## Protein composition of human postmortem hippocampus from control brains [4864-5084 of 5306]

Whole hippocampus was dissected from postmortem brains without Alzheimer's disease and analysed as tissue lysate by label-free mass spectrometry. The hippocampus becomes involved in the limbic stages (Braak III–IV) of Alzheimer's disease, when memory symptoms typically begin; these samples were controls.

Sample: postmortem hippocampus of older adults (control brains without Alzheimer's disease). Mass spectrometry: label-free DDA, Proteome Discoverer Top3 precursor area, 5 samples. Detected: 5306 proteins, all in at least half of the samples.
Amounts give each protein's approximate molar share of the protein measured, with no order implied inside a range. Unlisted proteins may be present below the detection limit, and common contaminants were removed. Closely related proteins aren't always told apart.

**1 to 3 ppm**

| Symbol | Protein id | Protein name |
| --- | --- | --- |
| ACOT11 | Q8WXI4 | Acyl-coenzyme A thioesterase 11 |
| ADAM9 | Q13443 | Disintegrin and metalloproteinase domain-containing protein 9 |
| ADH1B | P00325 | All-trans-retinol dehydrogenase [NAD(+)] ADH1B |
| AGMAT | Q9BSE5 | Guanidino acid hydrolase, mitochondrial |
| AIG1 | Q9NVV5 | Androgen-induced gene 1 protein |
| AMACR | Q9UHK6 | Alpha-methylacyl-CoA racemase |
| AMFR | Q9UKV5 | E3 ubiquitin-protein ligase AMFR |
| AP4S1 | Q9Y587 | AP-4 complex subunit sigma-1 |
| ARHGEF10 | O15013 | Rho guanine nucleotide exchange factor 10 |
| ARHGEF18 | Q6ZSZ5 | Rho guanine nucleotide exchange factor 18 |
| ARMCX1 | Q9P291 | Armadillo repeat-containing X-linked protein 1 |
| ARRB1 | P49407 | Beta-arrestin-1 |
| ASAP2 | O43150 | Arf-GAP with SH3 domain, ANK repeat and PH domain-containing protein 2 |
| ASTN2 | O75129 | Astrotactin-2 |
| ATXN3 | P54252 | Ataxin-3 |
| BICD2 | Q8TD16 | Protein bicaudal D homolog 2 |
| BNIP3 | Q12983 | BCL2/adenovirus E1B 19 kDa protein-interacting protein 3 |
| BOLA3 | Q53S33 | BolA-like protein 3 |
| BRAP | Q7Z569 | BRCA1-associated protein |
| BTF3 | P20290 | Transcription factor BTF3 |
| C2orf49 | Q9BVC5 | Ashwin |
| C6orf47 | O95873 | Uncharacterized protein C6orf47 |
| CA7 | P43166 | Carbonic anhydrase 7 |
| CARD19 | Q96LW7 | Caspase recruitment domain-containing protein 19 |
| CASKIN2 | Q8WXE0 | Caskin-2 |
| CCDC85C | A6NKD9 | Coiled-coil domain-containing protein 85C |
| CCNYL1 | Q8N7R7 | Cyclin-Y-like protein 1 |
| CCP110 | O43303 | Centriolar coiled-coil protein of 110 kDa |
| CD5L | O43866 | CD5 antigen-like |
| CDH6 | P55285 | Cadherin-6 |
| CDH9 | Q9ULB4 | Cadherin-9 |
| CENPV | Q7Z7K6 | Centromere protein V |
| CFHR5 | Q9BXR6 | Complement factor H-related protein 5 |
| CGREF1 | Q99674 | Cell growth regulator with EF hand domain protein 1 |
| CHRD | Q9H2X0 | Chordin |
| CIB1 | Q99828 | Calcium and integrin-binding protein 1 |
| CNTN4 | Q8IWV2 | Contactin-4 |
| CPEB2 | Q7Z5Q1 | Cytoplasmic polyadenylation element-binding protein 2 |
| CPSF3 | Q9UKF6 | Cleavage and polyadenylation specificity factor subunit 3 |
| CRLF3 | Q8IUI8 | Cytokine receptor-like factor 3 |
| CSMD2 | Q7Z408 | CUB and sushi domain-containing protein 2 |
| CTNNBIP1 | Q9NSA3 | Beta-catenin-interacting protein 1 |
| CXorf38 | Q8TB03 | Uncharacterized protein CXorf38 |
| DAO | P14920 | D-amino-acid oxidase |
| DAPK3 | O43293 | Death-associated protein kinase 3 |
| DDX50 | Q9BQ39 | ATP-dependent RNA helicase DDX50 |
| DISP2 | A7MBM2 | Protein dispatched homolog 2 |
| DNAJB5 | O75953 | DnaJ homolog subfamily B member 5 |
| DNAJC9 | Q8WXX5 | DnaJ homolog subfamily C member 9 |
| DPF3 | Q92784 | Zinc finger protein DPF3 |
| ELFN1 | P0C7U0 | Protein ELFN1 |
| EPHA5 | P54756 | Ephrin type-A receptor 5 |
| EPM2A | O95278 | Laforin |
| EXOC6 | Q8TAG9 | Exocyst complex component 6 |
| FAM114A1 | Q8IWE2 | Protein NOXP20 |
| FARP2 | O94887 | FERM, ARHGEF and pleckstrin domain-containing protein 2 |
| FBLN5 | Q9UBX5 | Fibulin-5 |
| FBXL8 | Q96CD0 | F-box/LRR-repeat protein 8 |
| FBXO27 | Q8NI29 | F-box only protein 27 |
| FBXO6 | Q9NRD1 | F-box only protein 6 |
| FMR1 | Q06787 | Fragile X messenger ribonucleoprotein 1 |
| FUT8 | Q9BYC5 | Alpha-(1,6)-fucosyltransferase |
| GDAP2 | Q9NXN4 | Ganglioside-induced differentiation-associated protein 2 |
| GID8 | Q9NWU2 | Glucose-induced degradation protein 8 homolog |
| GLCCI1 | Q86VQ1 | Glucocorticoid-induced transcript 1 protein |
| GNPAT | O15228 | Dihydroxyacetone phosphate acyltransferase |
| GOLM2 | Q6P4E1 | Protein GOLM2 |
| GPALPP1 | Q8IXQ4 | GPALPP motifs-containing protein 1 |
| GPN2 | Q9H9Y4 | GPN-loop GTPase 2 |
| GRB10 | Q13322 | Growth factor receptor-bound protein 10 |
| GRM1 | Q13255 | Metabotropic glutamate receptor 1 |
| GRM8 | O00222 | Metabotropic glutamate receptor 8 |
| GSTA4 | O15217 | Glutathione S-transferase A4 |
| H1-2 | P16403 | Histone H1.2 |
| HAGHL | Q6PII5 | Hydroxyacylglutathione hydrolase-like protein |
| HDAC1 | Q13547 | Histone deacetylase 1 |
| HDGFL2 | Q7Z4V5 | Hepatoma-derived growth factor-related protein 2 |
| HMOX1 | P09601 | Heme oxygenase 1 |
| HOGA1 | Q86XE5 | 4-hydroxy-2-oxoglutarate aldolase, mitochondrial |
| HSD17B7 | P56937 | 3-keto-steroid reductase/17-beta-hydroxysteroid dehydrogenase 7 |
| IFIT2 | P09913 | Interferon-induced protein with tetratricopeptide repeats 2 |
| IFT140 | Q96RY7 | Intraflagellar transport protein 140 homolog |
| INPP5F | Q9Y2H2 | Phosphatidylinositide phosphatase SAC2 |
| IRF2BPL | Q9H1B7 | Probable E3 ubiquitin-protein ligase IRF2BPL |
| ITM2A | O43736 | Integral membrane protein 2A |
| KCNA3 | P22001 | Potassium voltage-gated channel subfamily A member 3 |
| KCNC1 | P48547 | Voltage-gated potassium channel KCNC1 |
| KCTD6 | Q8NC69 | BTB/POZ domain-containing protein KCTD6 |
| KIF2A | O00139 | Kinesin-like protein KIF2A |
| KIFC2 | Q96AC6 | Kinesin-like protein KIFC2 |
| L3HYPDH | Q96EM0 | Trans-3-hydroxy-L-proline dehydratase |
| LDAH | Q9H6V9 | Lipid droplet-associated hydrolase |
| LHFPL6 | Q9Y693 | LHFPL tetraspan subfamily member 6 protein |
| LIAS | O43766 | Lipoyl synthase, mitochondrial |
| LIMA1 | Q9UHB6 | LIM domain and actin-binding protein 1 |
| LRTM2 | Q8N967 | Leucine-rich repeat and transmembrane domain-containing protein 2 |
| LUM | P51884 | Lumican |
| MAP3K12 | Q12852 | Mitogen-activated protein kinase kinase kinase 12 |
| MAPKAPK2 | P49137 | MAP kinase-activated protein kinase 2 |
| MATK | P42679 | Megakaryocyte-associated tyrosine-protein kinase |
| MCC | P23508 | Colorectal mutant cancer protein |
| MCF2L2 | Q86YR7 | Probable guanine nucleotide exchange factor MCF2L2 |
| MDK | P21741 | Midkine |
| MEST | Q5EB52 | Mesoderm-specific transcript homolog protein |
| MET | P08581 | Hepatocyte growth factor receptor |
| MIA2 | Q96PC5 | Melanoma inhibitory activity protein 2 |
| MOB3B | Q86TA1 | MOB kinase activator 3B |
| MOCS3 | O95396 | Adenylyltransferase and sulfurtransferase MOCS3 |
| MORN4 | Q8NDC4 | MORN repeat-containing protein 4 |
| MRE11 | P49959 | Double-strand break repair protein MRE11 |
| MRPS24 | Q96EL2 | Small ribosomal subunit protein uS3m |
| MSH2 | P43246 | DNA mismatch repair protein Msh2 |
| MXRA7 | P84157 | Matrix-remodeling-associated protein 7 |
| MYORG | Q6NSJ0 | Myogenesis-regulating glycosidase |
| NAA38 | Q9BRA0 | N-alpha-acetyltransferase 38, NatC auxiliary subunit |
| NCKAP1L | P55160 | Nck-associated protein 1-like |
| NFAT5 | O94916 | Nuclear factor of activated T-cells 5 |
| NFKB1 | P19838 | Nuclear factor NF-kappa-B p105 subunit |
| NNMT | P40261 | Nicotinamide N-methyltransferase |
| NOCT | Q9UK39 | Nocturnin |
| NOMO1 | Q15155 | BOS complex subunit NOMO1 |
| NOTCH2 | Q04721 | Neurogenic locus notch homolog protein 2 |
| NPRL3 | Q12980 | GATOR1 complex protein NPRL3 |
| NRBF2 | Q96F24 | Nuclear receptor-binding factor 2 |
| NUAK1 | O60285 | NUAK family SNF1-like kinase 1 |
| OTULIN | Q96BN8 | Ubiquitin thioesterase otulin |
| P4HTM | Q9NXG6 | Transmembrane prolyl 4-hydroxylase |
| PABPC1L2A | Q5JQF8 | Polyadenylate-binding protein 1-like 2 |
| PALMD | Q9NP74 | Palmdelphin |
| PARD6A | Q9NPB6 | Partitioning defective 6 homolog alpha |
| PDE1A | P54750 | Dual specificity calcium/calmodulin-dependent 3',5'-cyclic nucleotide phosphodiesterase 1A |
| PDE2A | O00408 | cGMP-dependent 3',5'-cyclic phosphodiesterase |
| PDE4A | P27815 | 3',5'-cyclic-AMP phosphodiesterase 4A |
| PDLIM1 | O00151 | PDZ and LIM domain protein 1 |
| PFKFB3 | Q16875 | 6-phosphofructo-2-kinase/fructose-2,6-bisphosphatase 3 |
| PGAP4 | Q9BRR3 | GPI-N-acetylgalactosamine transferase PGAP4 |
| PIEZO1 | Q92508 | Piezo-type mechanosensitive ion channel component 1 |
| PIH1D1 | Q9NWS0 | PIH1 domain-containing protein 1 |
| PIK3R2 | O00459 | Phosphatidylinositol 3-kinase regulatory subunit beta |
| PIP4P2 | Q8N4L2 | Type 2 phosphatidylinositol 4,5-bisphosphate 4-phosphatase |
| PJA1 | Q8NG27 | E3 ubiquitin-protein ligase Praja-1 |
| PJA2 | O43164 | E3 ubiquitin-protein ligase Praja-2 |
| PLA2G4C | Q9UP65 | Cytosolic phospholipase A2 gamma |
| PNKP | Q96T60 | Bifunctional polynucleotide phosphatase/kinase |
| POGLUT1 | Q8NBL1 | Protein O-glucosyltransferase 1 |
| POLR2C | P19387 | DNA-directed RNA polymerase II subunit RPB3 |
| PPFIBP1 | Q86W92 | Liprin-beta-1 |
| PPP1R12C | Q9BZL4 | Protein phosphatase 1 regulatory subunit 12C |
| PRPF40A | O75400 | Pre-mRNA-processing factor 40 homolog A |
| PTPN12 | Q05209 | Tyrosine-protein phosphatase non-receptor type 12 |
| PTPN6 | P29350 | Tyrosine-protein phosphatase non-receptor type 6 |
| PTPRK | Q15262 | Receptor-type tyrosine-protein phosphatase kappa |
| PUM2 | Q8TB72 | Pumilio homolog 2 |
| RAB22A | Q9UL26 | Ras-related protein Rab-22A |
| RAF1 | P04049 | RAF proto-oncogene serine/threonine-protein kinase |
| RAMAC | Q9BTL3 | RNA guanine-N7 methyltransferase activating subunit |
| RASGRP1 | O95267 | RAS guanyl-releasing protein 1 |
| RGS20 | O76081 | Regulator of G-protein signaling 20 |
| RIMS3 | Q9UJD0 | Regulating synaptic membrane exocytosis protein 3 |
| RPAP3 | Q9H6T3 | RNA polymerase II-associated protein 3 |
| RPL26 | P61254 | Large ribosomal subunit protein uL24 |
| SCN8A | Q9UQD0 | Sodium channel protein type 8 subunit alpha |
| SDK2 | Q58EX2 | Protein sidekick-2 |
| SEMA4B | Q9NPR2 | Semaphorin-4B |
| SEMA4F | O95754 | Semaphorin-4F |
| SEMA5A | Q13591 | Semaphorin-5A |
| SEPHS2 | Q99611 | Selenide, water dikinase 2 |
| SH2D3C | Q8N5H7 | SH2 domain-containing protein 3C |
| SIRPB1 | Q5TFQ8 | Signal-regulatory protein beta-1 isoform 3 |
| SLAIN2 | Q9P270 | SLAIN motif-containing protein 2 |
| SLC12A9 | Q9BXP2 | Solute carrier family 12 member 9 |
| SLITRK1 | Q96PX8 | SLIT and NTRK-like protein 1 |
| SMARCA1 | P28370 | SWI/SNF-related matrix-associated actin-dependent regulator of chromatin subfamily A member 1 |
| SMARCB1 | Q12824 | SWI/SNF-related matrix-associated actin-dependent regulator of chromatin subfamily B member 1 |
| SMG6 | Q86US8 | Telomerase-binding protein EST1A |
| SMG8 | Q8ND04 | Nonsense-mediated mRNA decay factor SMG8 |
| SNW1 | Q13573 | SNW domain-containing protein 1 |
| SNX13 | Q9Y5W8 | Sorting nexin-13 |
| SNX25 | Q9H3E2 | Sorting nexin-25 |
| SOWAHA | Q2M3V2 | Ankyrin repeat domain-containing protein SOWAHA |
| SPATS2 | Q86XZ4 | Spermatogenesis-associated serine-rich protein 2 |
| SPCS2 | Q15005 | Signal peptidase complex subunit 2 |
| SPINT2 | O43291 | Kunitz-type protease inhibitor 2 |
| SPRY2 | O43597 | Protein sprouty homolog 2 |
| SSH1 | Q8WYL5 | Protein phosphatase Slingshot homolog 1 |
| STK4 | Q13043 | Serine/threonine-protein kinase 4 |
| STX2 | P32856 | Syntaxin-2 |
| TAP1 | Q03518 | Antigen peptide transporter 1 |
| TARS2 | Q9BW92 | Threonine--tRNA ligase, mitochondrial |
| TGFB1 | P01137 | Transforming growth factor beta-1 proprotein |
| THSD7A | Q9UPZ6 | Thrombospondin type-1 domain-containing protein 7A |
| THUMPD3 | Q9BV44 | tRNA (guanine(6)-N(2))-methyltransferase THUMP3 |
| TMED5 | Q9Y3A6 | Transmembrane emp24 domain-containing protein 5 |
| TMEM41A | Q96HV5 | Transmembrane protein 41A |
| TMEM41B | Q5BJD5 | Transmembrane protein 41B |
| TNFAIP8L1 | Q8WVP5 | Tumor necrosis factor alpha-induced protein 8-like protein 1 |
| TRAF6 | Q9Y4K3 | TNF receptor-associated factor 6 |
| TRAFD1 | O14545 | TRAF-type zinc finger domain-containing protein 1 |
| TRIM33 | Q9UPN9 | E3 ubiquitin-protein ligase TRIM33 |
| TRIP6 | Q15654 | Thyroid receptor-interacting protein 6 |
| TUBG2 | Q9NRH3 | Tubulin gamma-2 chain |
| TYRO3 | Q06418 | Tyrosine-protein kinase receptor TYRO3 |
| UBAC1 | Q9BSL1 | Ubiquitin-associated domain-containing protein 1 |
| UBL5 | Q9BZL1 | Ubiquitin-like protein 5 |
| UBP1 | Q9NZI7 | Upstream-binding protein 1 |
| USP33 | Q8TEY7 | Ubiquitin carboxyl-terminal hydrolase 33 |
| VARS2 | Q5ST30 | Valine--tRNA ligase, mitochondrial |
| VSNL1 | P62760 | Visinin-like protein 1 |
| VWA5B2 | Q8N398 | von Willebrand factor A domain-containing protein 5B2 |
| WARS2 | Q9UGM6 | Tryptophan--tRNA ligase, mitochondrial |
| WASHC2C | Q9Y4E1 | WASH complex subunit 2C |
| WBP4 | O75554 | WW domain-binding protein 4 |
| WDFY2 | Q96P53 | WD repeat and FYVE domain-containing protein 2 |
| WLS | Q5T9L3 | Protein wntless homolog |
| WWP2 | O00308 | NEDD4-like E3 ubiquitin-protein ligase WWP2 |
| XPR1 | Q9UBH6 | Solute carrier family 53 member 1 |
| YTHDF1 | Q9BYJ9 | YTH domain-containing family protein 1 |
| YTHDF3 | Q7Z739 | YTH domain-containing family protein 3 |
| ZFAND1 | Q8TCF1 | AN1-type zinc finger protein 1 |
| ZFYVE27 | Q5T4F4 | Protrudin |
| ZNRD2 | O60232 | Protein ZNRD2 |